**Small molecules and lipids in white adipose tissue of sedentary adult female F344 rats**

White adipose tissue was taken from 6-month-old female Fischer 344 rats that served as sedentary controls in a treadmill training study. For 8 weeks these rats were placed on a stationary treadmill for 15 minutes a day, 5 days a week, to match the handling of trained animals. The tissue was powdered and analysed by untargeted reversed-phase liquid chromatography-mass spectrometry in positive ion mode, which favours polar lipids, acylcarnitines, amino acids and related metabolites.

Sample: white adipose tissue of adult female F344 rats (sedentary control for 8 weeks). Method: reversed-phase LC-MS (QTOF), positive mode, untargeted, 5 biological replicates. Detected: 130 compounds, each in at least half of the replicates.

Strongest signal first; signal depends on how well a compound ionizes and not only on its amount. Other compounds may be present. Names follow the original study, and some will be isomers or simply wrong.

Rank	Molecule
1	LPC 16:0
2	LPC 18:2
3	LPC 20:4
4	LPC 20:3
5	PC 36:2
6	PC 34:1
7	PC 34:2
8	PC 36:4
9	DG 34:2
10	PC 36:3
11	PC 32:0
12	DG 36:3
13	LPC 18:1
14	SM 34:2;O2
15	PC 32:1
16	CAR 18:1
17	CAR 16:0
18	PC 38:6
19	DG 34:1
20	SM 42:2;O2
21	MG 16:0
22	CAR 18:0
23	PC 28:0
24	CAR 2:0
25	DG 18:1_18:1
26	PC 30:0
27	SM 36:2;O2
28	CAR 18:2
29	PC 40:6
30	SM 36:1;O2
31	MG 18:1
32	PC 40:8
33	PC 35:2
34	LPC 17:0
35	Creatine
36	DG 32:1
37	Deoxyguanosine
38	Choline
39	CAR 14:0
40	DG 32:0
41	LPC 16:1
42	PC 34:3
43	CAR 16:1
44	Nicotinamide
45	LPC 15:0
46	PC 32:2
47	SM 42:1;O2
48	SM 40:1;O2
49	CAR 14:1
50	SM 32:1;O2
51	Pantothenic acid
52	LPE 18:0
53	PC 33:2
54	CAR 4:0
55	LPC 20:0
56	PC 34:4
57	SM 35:1;O2
58	LPC 14:0
59	CAR 12:0
60	Cholesterol
61	Alanine
62	Inosine
63	Hypoxanthine
64	Glucose
65	Proline
66	CAR 5:0
67	LPE 18:2
68	Sphingosine
69	Leu-Pro
70	Glycocholic acid
71	CAR 6:0
72	Ile-Pro
73	Phenylalanine
74	MG 14:0
75	Uracil
76	CAR 3:0
77	CAR 16:2
78	Leucine or Isoleucine
79	Sphingosine 1-phosphate
80	Tryptophan
81	CAR 20:0
82	CAR 14:2
83	CAR 4:0;OH
84	Uric acid
85	CAR 10:0
86	Valine
87	Leucine
88	CAR 16:3
89	CAR 8:0
90	CAR 5:0;OH
91	CAR 10:1
92	CAR 12:1
93	FA 18:1
94	Kynurenine
95	Sphinganine
96	Pyroglutamic acid
97	Methionine
98	Pyridoxamine
99	Tyrosine
100	Guanine
101	Deoxycholic acid
102	Glycerophosphocholine
103	5'-Methylthioadenosine
104	Isoleucine
105	FA 16:1
106	gamma-Glutamylleucine
107	GMP
108	Biliverdin
109	N-Acetylneuraminic acid
110	Urocanic acid
111	Glutamine
112	Indole-3-propionic acid
113	Hippuric acid
114	Serotonin
115	Glu-Phe
116	CAR 10:0;OH
117	Cytidine
118	CAR 8:1
119	gamma-Glutamylmethionine
120	gamma-Glutamylisoleucine
121	Bilirubin
122	CAR 8:0;OH
123	Ile-Ile
124	Ile-Val
125	CAR 11:0
126	Phe-Phe
127	gamma-Glutamyltyrosine
128	Lysine
129	CAR 5:1
130	Ser-Leu

Lysophosphatidylcholines and phosphatidylcholines lead the list, with LPC 16:0 well ahead of the rest, followed by diacylglycerols, sphingomyelins and long-chain acylcarnitines. Triacylglycerols, the bulk of adipocyte lipid, are not among the annotated features, so this profile reflects the detectable minor lipids and metabolites rather than the stored fat.